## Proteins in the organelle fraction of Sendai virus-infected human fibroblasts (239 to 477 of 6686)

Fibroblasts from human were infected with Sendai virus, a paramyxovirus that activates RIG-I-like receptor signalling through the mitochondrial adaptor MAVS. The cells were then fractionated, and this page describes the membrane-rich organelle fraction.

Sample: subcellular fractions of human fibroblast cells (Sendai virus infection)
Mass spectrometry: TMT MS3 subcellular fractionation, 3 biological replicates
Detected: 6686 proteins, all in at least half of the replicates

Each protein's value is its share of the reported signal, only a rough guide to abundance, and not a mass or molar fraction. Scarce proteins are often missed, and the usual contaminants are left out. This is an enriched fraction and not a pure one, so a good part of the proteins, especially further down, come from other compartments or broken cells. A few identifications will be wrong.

| gene | description | matched species | amount (ppm) |
| --- | --- | --- | --- |
| NT5E | 5'-nucleotidase | Homo sapiens | 610 |
| SEC24C | Protein transport protein Sec24C | Homo sapiens | 610 |
| IFIT1 | Antiviral innate immune response effector IFIT1 | Homo sapiens | 610 |
| SRPRA | Signal recognition particle receptor subunit alpha | Homo sapiens | 610 |
| NUCB2 | Nucleobindin-2 | Homo sapiens | 610 |
| ABCF2 | ATP-binding cassette sub-family F member 2 | Homo sapiens | 600 |
| ARHGEF2 | Rho guanine nucleotide exchange factor 2 | Homo sapiens | 600 |
| RPS16 | Small ribosomal subunit protein uS9 | Homo sapiens | 600 |
| MIA3 | Transport and Golgi organization protein 1 homolog | Homo sapiens | 600 |
| RPL34 | Large ribosomal subunit protein eL34 | Homo sapiens | 600 |
| TLN2 | Talin-2 | Homo sapiens | 600 |
| RPS13 | Small ribosomal subunit protein uS15 | Homo sapiens | 590 |
| DDX6 | Probable ATP-dependent RNA helicase DDX6 | Homo sapiens | 590 |
| RPS7 | Small ribosomal subunit protein eS7 | Homo sapiens | 590 |
| SLC25A3 | Solute carrier family 25 member 3 | Homo sapiens | 590 |
| FKBP15 | FK506-binding protein 15 | Homo sapiens | 590 |
| PLOD2 | Procollagen-lysine,2-oxoglutarate 5-dioxygenase 2 | Homo sapiens | 590 |
| EIF2S3 | Eukaryotic translation initiation factor 2 subunit 3 | Homo sapiens | 590 |
| CCN1 | CCN family member 1 | Homo sapiens | 590 |
| HSD17B4 | Peroxisomal multifunctional enzyme type 2 | Homo sapiens | 590 |
| CENPE | Centromere-associated protein E | Homo sapiens | 590 |
| CCT6A | T-complex protein 1 subunit zeta | Homo sapiens | 590 |
| RPS27A | Ubiquitin-ribosomal protein eS31 fusion protein | Homo sapiens | 590 |
| MTHFD1L | Monofunctional C1-tetrahydrofolate synthase, mitochondrial | Homo sapiens | 590 |
| ALDH18A1 | Delta-1-pyrroline-5-carboxylate synthase | Homo sapiens | 590 |
| UBAP2L | Ubiquitin-associated protein 2-like | Homo sapiens | 580 |
| SPATS2L | SPATS2-like protein | Homo sapiens | 580 |
| RPS15A | Small ribosomal subunit protein uS8 | Homo sapiens | 580 |
| VDAC2 | Non-selective voltage-gated ion channel VDAC2 | Homo sapiens | 580 |
| DOCK5 | Dedicator of cytokinesis protein 5 | Homo sapiens | 580 |
| SEPTIN7 | Septin-7 | Homo sapiens | 580 |
| CLASP1 | CLIP-associating protein 1 | Homo sapiens | 580 |
| RTCB | RNA-splicing ligase RtcB homolog | Homo sapiens | 580 |
| TXNDC5 | Thioredoxin domain-containing protein 5 | Homo sapiens | 570 |
| LAMB1 | Laminin subunit beta-1 | Homo sapiens | 570 |
| YBX1 | Y-box-binding protein 1 | Homo sapiens | 570 |
| CSDE1 | Cold shock domain-containing protein E1 | Homo sapiens | 570 |
| HADHB | Trifunctional enzyme subunit beta, mitochondrial | Homo sapiens | 570 |
| PHB2 | Prohibitin-2 | Homo sapiens | 570 |
| MYCBP2 | E3 ubiquitin-protein ligase MYCBP2 | Homo sapiens | 570 |
| FBN2 | Fibrillin-2 | Homo sapiens | 570 |
| DIAPH1 | Protein diaphanous homolog 1 | Homo sapiens | 560 |
| BTF3 | Transcription factor BTF3 | Homo sapiens | 560 |
| GOLGA2 | Golgin subfamily A member 2 | Homo sapiens | 560 |
| LUZP1 | Leucine zipper protein 1 | Homo sapiens | 560 |
| IGF2BP3 | Insulin-like growth factor 2 mRNA-binding protein 3 | Homo sapiens | 560 |
| CSPG4 | Chondroitin sulfate proteoglycan 4 | Homo sapiens | 560 |
| STAU1 | Double-stranded RNA-binding protein Staufen homolog 1 | Homo sapiens | 560 |
| NUCB1 | Nucleobindin-1 | Homo sapiens | 560 |
| RAB7A | Ras-related protein Rab-7a | Homo sapiens | 560 |
| RPL35A | Large ribosomal subunit protein eL33 | Homo sapiens | 560 |
| ATP2B4 | Plasma membrane calcium-transporting ATPase 4 | Homo sapiens | 560 |
| LGALS1 | Galectin-1 | Homo sapiens | 560 |
| ALDH1L2 | Mitochondrial 10-formyltetrahydrofolate dehydrogenase | Homo sapiens | 550 |
| MRC2 | C-type mannose receptor 2 | Homo sapiens | 550 |
| CYB5R3 | NADH-cytochrome b5 reductase 3 | Homo sapiens | 550 |
| FERMT2 | Fermitin family homolog 2 | Homo sapiens | 550 |
| RPS12 | Small ribosomal subunit protein eS12 | Homo sapiens | 550 |
| ERC1 | ELKS/Rab6-interacting/CAST family member 1 | Homo sapiens | 550 |
| LMAN1 | Protein ERGIC-53 | Homo sapiens | 550 |
| OPA1 | Dynamin-like GTPase OPA1, mitochondrial | Homo sapiens | 550 |
| TM9SF3 | Transmembrane 9 superfamily member 3 | Homo sapiens | 550 |
| PCNT | Pericentrin | Homo sapiens | 540 |
| EIF3L | Eukaryotic translation initiation factor 3 subunit L | Homo sapiens | 540 |
| IFIT2 | Interferon-induced protein with tetratricopeptide repeats 2 | Homo sapiens | 540 |
| EIF2S1 | Eukaryotic translation initiation factor 2 subunit 1 | Homo sapiens | 540 |
| DHX29 | ATP-dependent RNA helicase DHX29 | Homo sapiens | 540 |
| PPFIBP1 | Liprin-beta-1 | Homo sapiens | 540 |
| RPL18A | Large ribosomal subunit protein eL20 | Homo sapiens | 530 |
| RNF213 | E3 ubiquitin-protein ligase RNF213 | Homo sapiens | 530 |
| UFL1 | E3 UFM1-protein ligase 1 | Homo sapiens | 530 |
| CFL1 | Cofilin-1 | Homo sapiens | 530 |
| COPG1 | Coatomer subunit gamma-1 | Homo sapiens | 530 |
| SERPINE1 | Plasminogen activator inhibitor 1 | Homo sapiens | 530 |
| OGDH | 2-oxoglutarate dehydrogenase complex component E1 | Homo sapiens | 530 |
| SEC24D | Protein transport protein Sec24D | Homo sapiens | 530 |
| AP2M1 | AP-2 complex subunit mu | Homo sapiens | 530 |
| SMC2 | Structural maintenance of chromosomes protein 2 | Homo sapiens | 530 |
| GPD2 | Glycerol-3-phosphate dehydrogenase, mitochondrial | Homo sapiens | 530 |
| EIF4A2 | Eukaryotic initiation factor 4A-II | Homo sapiens | 530 |
| IKBIP | Inhibitor of nuclear factor kappa-B kinase-interacting protein | Homo sapiens | 520 |
| BASP1 | Brain acid soluble protein 1 | Homo sapiens | 520 |
| RPL13 | Large ribosomal subunit protein eL13 | Homo sapiens | 520 |
| RPL11 | Large ribosomal subunit protein uL5 | Homo sapiens | 520 |
| COPB1 | Coatomer subunit beta | Homo sapiens | 520 |
| PLXNB2 | Plexin-B2 | Homo sapiens | 520 |
| AP3D1 | AP-3 complex subunit delta-1 | Homo sapiens | 520 |
| ILK | Scaffold protein ILK | Homo sapiens | 520 |
| PDIA6 | Protein disulfide-isomerase A6 | Homo sapiens | 520 |
| PDCD6IP | Programmed cell death 6-interacting protein | Homo sapiens | 520 |
| RAI14 | Ankycorbin | Homo sapiens | 520 |
| SHMT2 | Serine hydroxymethyltransferase, mitochondrial | Homo sapiens | 520 |
| PCM1 | Pericentriolar material 1 protein | Homo sapiens | 520 |
| ATAD3B | ATPase family AAA domain-containing protein 3B | Homo sapiens | 520 |
| STAT1 | Signal transducer and activator of transcription 1-alpha/beta | Homo sapiens | 510 |
| ETF1 | Eukaryotic peptide chain release factor subunit 1 | Homo sapiens | 510 |
| SLC25A24 | Mitochondrial adenyl nucleotide antiporter SLC25A24 | Homo sapiens | 510 |
| TOMM70 | Mitochondrial import receptor subunit TOM70 | Homo sapiens | 510 |
| EIF3M | Eukaryotic translation initiation factor 3 subunit M | Homo sapiens | 510 |
| WASHC2A | WASH complex subunit 2A | Homo sapiens | 510 |
| TPP2 | Tripeptidyl-peptidase 2 | Homo sapiens | 510 |
| P4HA2 | Prolyl 4-hydroxylase subunit alpha-2 | Homo sapiens | 510 |
| XRN1 | 5'-3' exoribonuclease 1 | Homo sapiens | 510 |
| EGFR | Epidermal growth factor receptor | Homo sapiens | 510 |
| SCFD1 | Sec1 family domain-containing protein 1 | Homo sapiens | 510 |
| TMF1 | TATA element modulatory factor | Homo sapiens | 510 |
| CAV1 | Caveolin-1 | Homo sapiens | 510 |
| NCL | Nucleolin | Homo sapiens | 510 |
| PARP4 | Protein mono-ADP-ribosyltransferase PARP4 | Homo sapiens | 510 |
| EMC1 | ER membrane protein complex subunit 1 | Homo sapiens | 500 |
| EIF3E | Eukaryotic translation initiation factor 3 subunit E | Homo sapiens | 500 |
| HNRNPK | Heterogeneous nuclear ribonucleoprotein K | Homo sapiens | 500 |
| AKAP13 | A-kinase anchor protein 13 | Homo sapiens | 500 |
| SLIT2 | Slit homolog 2 protein | Homo sapiens | 500 |
| PITRM1 | Presequence protease, mitochondrial | Homo sapiens | 500 |
| EIF2A | Eukaryotic translation initiation factor 2A | Homo sapiens | 500 |
| BZW1 | eIF5-mimic protein 2 | Homo sapiens | 500 |
| P/V/C | Phosphoprotein | Sendai virus | 500 |
| DIAPH3 | Protein diaphanous homolog 3 | Homo sapiens | 500 |
| TNKS1BP1 | 182 kDa tankyrase-1-binding protein | Homo sapiens | 500 |
| CD109 | CD109 antigen | Homo sapiens | 500 |
| GLS | Glutaminase kidney isoform, mitochondrial | Homo sapiens | 500 |
| RPS11 | Small ribosomal subunit protein uS17 | Homo sapiens | 500 |
| ITGA1 | Integrin alpha-1 | Homo sapiens | 500 |
| RPL30 | Large ribosomal subunit protein eL30 | Homo sapiens | 500 |
| HNRNPU | Heterogeneous nuclear ribonucleoprotein U | Homo sapiens | 500 |
| ACADVL | Very long-chain specific acyl-CoA dehydrogenase, mitochondrial | Homo sapiens | 500 |
| GIGYF2 | GRB10-interacting GYF protein 2 | Homo sapiens | 490 |
| EPHA2 | Ephrin type-A receptor 2 | Homo sapiens | 490 |
| DCTN1 | Dynactin subunit 1 | Homo sapiens | 490 |
| CTNNB1 | Catenin beta-1 | Homo sapiens | 490 |
| FH | Fumarate hydratase, mitochondrial | Homo sapiens | 490 |
| WASHC5 | WASH complex subunit 5 | Homo sapiens | 490 |
| LONP1 | Lon protease homolog, mitochondrial | Homo sapiens | 490 |
| ACLY | ATP-citrate synthase | Homo sapiens | 490 |
| XRCC6 | X-ray repair cross-complementing protein 6 | Homo sapiens | 490 |
| DOCK1 | Dedicator of cytokinesis protein 1 | Homo sapiens | 490 |
| RTN4 | Reticulon-4 | Homo sapiens | 490 |
| PHB1 | Prohibitin 1 | Homo sapiens | 490 |
| XRCC5 | X-ray repair cross-complementing protein 5 | Homo sapiens | 490 |
| DHX30 | ATP-dependent RNA helicase DHX30 | Homo sapiens | 490 |
| SEC31A | Protein transport protein Sec31A | Homo sapiens | 480 |
| TMED2 | Transmembrane emp24 domain-containing protein 2 | Homo sapiens | 480 |
| MPRIP | Myosin phosphatase Rho-interacting protein | Homo sapiens | 480 |
| SCP2 | Sterol carrier protein 2 | Homo sapiens | 480 |
| RPL12 | Large ribosomal subunit protein uL11 | Homo sapiens | 480 |
| ECE1 | Endothelin-converting enzyme 1 | Homo sapiens | 480 |
| ECPAS | Proteasome adapter and scaffold protein ECM29 | Homo sapiens | 480 |
| HSP90AB1 | Heat shock protein HSP 90-beta | Homo sapiens | 480 |
| RCN1 | Reticulocalbin-1 | Homo sapiens | 480 |
| MKI67 | Proliferation marker protein Ki-67 | Homo sapiens | 480 |
| HLA-A | HLA class I histocompatibility antigen, A alpha chain | Homo sapiens | 480 |
| SEPTIN11 | Septin-11 | Homo sapiens | 480 |
| SRP54 | Signal recognition particle subunit SRP54 | Homo sapiens | 480 |
| CENPF | Centromere protein F | Homo sapiens | 480 |
| RPS18 | Small ribosomal subunit protein uS13 | Homo sapiens | 480 |
| RPL31 | Large ribosomal subunit protein eL31 | Homo sapiens | 480 |
| HERC5 | E3 ISG15--protein ligase HERC5 | Homo sapiens | 470 |
| STOM | Stomatin | Homo sapiens | 470 |
| STK10 | Serine/threonine-protein kinase 10 | Homo sapiens | 470 |
| CIT | Citron Rho-interacting kinase | Homo sapiens | 470 |
| EPS8 | Epidermal growth factor receptor kinase substrate 8 | Homo sapiens | 470 |
| IGF2BP1 | Insulin-like growth factor 2 mRNA-binding protein 1 | Homo sapiens | 470 |
| SYNE1 | Nesprin-1 | Homo sapiens | 470 |
| DYNC1LI1 | Cytoplasmic dynein 1 light intermediate chain 1 | Homo sapiens | 470 |
| EIF4B | Eukaryotic translation initiation factor 4B | Homo sapiens | 470 |
| CRYBG1 | Beta/gamma crystallin domain-containing protein 1 | Homo sapiens | 470 |
| EIF4A1 | Eukaryotic initiation factor 4A-I | Homo sapiens | 470 |
| LTBP1 | Latent-transforming growth factor beta-binding protein 1 | Homo sapiens | 470 |
| IGF2BP2 | Insulin-like growth factor 2 mRNA-binding protein 2 | Homo sapiens | 460 |
| TXLNA | Alpha-taxilin | Homo sapiens | 460 |
| AP3B1 | AP-3 complex subunit beta-1 | Homo sapiens | 460 |
| RPL15 | Large ribosomal subunit protein eL15 | Homo sapiens | 460 |
| RDX | Radixin | Homo sapiens | 460 |
| PXDN | Peroxidasin homolog | Homo sapiens | 460 |
| TAGLN2 | Transgelin-2 | Homo sapiens | 460 |
| COLGALT1 | Procollagen galactosyltransferase 1 | Homo sapiens | 460 |
| KIF5B | Kinesin-1 heavy chain | Homo sapiens | 460 |
| ATXN2L | Ataxin-2-like protein | Homo sapiens | 460 |
| COPB2 | Coatomer subunit beta' | Homo sapiens | 460 |
| ITGA2 | Integrin alpha-2 | Homo sapiens | 460 |
| SEC63 | Translocation protein SEC63 homolog | Homo sapiens | 460 |
| ZC3H7B | Zinc finger CCCH domain-containing protein 7B | Homo sapiens | 450 |
| FNDC3A | Fibronectin type-III domain-containing protein 3A | Homo sapiens | 450 |
| LRRC59 | Leucine-rich repeat-containing protein 59 | Homo sapiens | 450 |
| LMAN2 | Vesicular integral-membrane protein VIP36 | Homo sapiens | 450 |
| EDC4 | Enhancer of mRNA-decapping protein 4 | Homo sapiens | 450 |
| CLIP2 | CAP-Gly domain-containing linker protein 2 | Homo sapiens | 450 |
| FXR1 | RNA-binding protein FXR1 | Homo sapiens | 450 |
| HNRNPM | Heterogeneous nuclear ribonucleoprotein M | Homo sapiens | 450 |
| SMC3 | Structural maintenance of chromosomes protein 3 | Homo sapiens | 450 |
| LMOD1 | Leiomodin-1 | Homo sapiens | 450 |
| CAVIN3 | Caveolae-associated protein 3 | Homo sapiens | 450 |
| NUFIP2 | FMR1-interacting protein NUFIP2 | Homo sapiens | 450 |
| PTGS2 | Prostaglandin G/H synthase 2 | Homo sapiens | 450 |
| ERBIN | Erbin | Homo sapiens | 450 |
| YWHAE | 14-3-3 protein epsilon | Homo sapiens | 440 |
| G3BP2 | Ras GTPase-activating protein-binding protein 2 | Homo sapiens | 440 |
| ILF3 | Interleukin enhancer-binding factor 3 | Homo sapiens | 440 |
| PTK7 | Inactive tyrosine-protein kinase 7 | Homo sapiens | 440 |
| PALM2AKAP2 | PALM2-AKAP2 fusion protein | Homo sapiens | 440 |
| CDC42BPA | Serine/threonine-protein kinase MRCK alpha | Homo sapiens | 440 |
| MTOR | Serine/threonine-protein kinase mTOR | Homo sapiens | 440 |
| GOT2 | Aspartate aminotransferase, mitochondrial | Homo sapiens | 440 |
| SQOR | Sulfide:quinone oxidoreductase, mitochondrial | Homo sapiens | 440 |
| RARS1 | Arginine--tRNA ligase, cytoplasmic | Homo sapiens | 440 |
| ARPC3 | Actin-related protein 2/3 complex subunit 3 | Homo sapiens | 440 |
| PUM1 | Pumilio homolog 1 | Homo sapiens | 430 |
| SNX9 | Sorting nexin-9 | Homo sapiens | 430 |
| NEXN | Nexilin | Homo sapiens | 430 |
| MYL12B | Myosin regulatory light chain 12B | Homo sapiens | 430 |
| SKIC2 | Superkiller complex protein 2 | Homo sapiens | 430 |
| RTRAF | RNA transcription, translation and transport factor protein | Homo sapiens | 430 |
| ERP29 | Endoplasmic reticulum resident protein 29 | Homo sapiens | 430 |
| NDUFS1 | NADH-ubiquinone oxidoreductase 75 kDa subunit, mitochondrial | Homo sapiens | 430 |
| PPP1R12A | Protein phosphatase 1 regulatory subunit 12A | Homo sapiens | 430 |
| NBAS | NBAS subunit of NRZ tethering complex | Homo sapiens | 430 |
| LARS1 | Leucine--tRNA ligase, cytoplasmic | Homo sapiens | 430 |
| ACTR3 | Actin-related protein 3 | Homo sapiens | 430 |
| RPL19 | Large ribosomal subunit protein eL19 | Homo sapiens | 430 |
| DNM2 | Dynamin-2 | Homo sapiens | 430 |
| IDH2 | Isocitrate dehydrogenase [NADP], mitochondrial | Homo sapiens | 430 |
| USP10 | Ubiquitin carboxyl-terminal hydrolase 10 | Homo sapiens | 430 |
| P3H1 | Prolyl 3-hydroxylase 1 | Homo sapiens | 430 |
| EIF2AK2 | Interferon-induced, double-stranded RNA-activated protein kinase | Homo sapiens | 430 |
| SPECC1L | Cytospin-A | Homo sapiens | 430 |
| TGOLN2 | Trans-Golgi network integral membrane protein 2 | Homo sapiens | 430 |
| EIF4G3 | Eukaryotic translation initiation factor 4 gamma 3 | Homo sapiens | 430 |
| ROCK1 | Rho-associated protein kinase 1 | Homo sapiens | 430 |
| TJP1 | Tight junction protein 1 | Homo sapiens | 430 |
| EHD1 | EH domain-containing protein 1 | Homo sapiens | 420 |
| NES | Nestin | Homo sapiens | 420 |
| POR | NADPH--cytochrome P450 reductase | Homo sapiens | 420 |
| EIF3H | Eukaryotic translation initiation factor 3 subunit H | Homo sapiens | 420 |
| SLC25A4 | ADP/ATP translocase 1 | Homo sapiens | 420 |
| AIFM1 | Apoptosis-inducing factor 1, mitochondrial | Homo sapiens | 420 |
| PRPF8 | Pre-mRNA-processing-splicing factor 8 | Homo sapiens | 420 |
| EIF3I | Eukaryotic translation initiation factor 3 subunit I | Homo sapiens | 420 |
| MOV10 | Helicase MOV-10 | Homo sapiens | 420 |